**sua1, Sulfate adenylyltransferase in Schizosaccharomyces pombe [P78937]**

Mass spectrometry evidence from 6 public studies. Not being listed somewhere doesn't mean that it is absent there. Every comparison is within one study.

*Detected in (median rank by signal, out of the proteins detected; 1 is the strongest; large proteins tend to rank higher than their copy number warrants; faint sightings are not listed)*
* cultured cells	#52 of 1800 (4 studies, 34 to 100)

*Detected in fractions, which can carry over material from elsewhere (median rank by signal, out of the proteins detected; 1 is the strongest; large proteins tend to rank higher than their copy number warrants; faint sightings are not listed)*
* cultured cells, culture medium	#800 of 2800 (1 study)

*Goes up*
* culture medium of Schizosaccharomyces pombe cells grown in defined synthetic medium for 12 h; phosphate starvation for 12 h vs phosphate-replete medium: 1.7-fold (n=3)

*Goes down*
* fission yeast p41-nmt1:slp1 cells grown in EMM; thiamine (6 h, slp1 repression) vs 0 h: 1.6-fold (n=4)
* Schizosaccharomyces pombe whole-cell lysates; phosphate-free medium for 8 h vs before starvation: 1.3-fold
* Schizosaccharomyces pombe whole-cell lysates; phosphate-free medium for 12 h vs before starvation: 1.4-fold
* Schizosaccharomyces pombe whole-cell lysates; phosphate-free medium for 24 h vs before starvation: 1.4-fold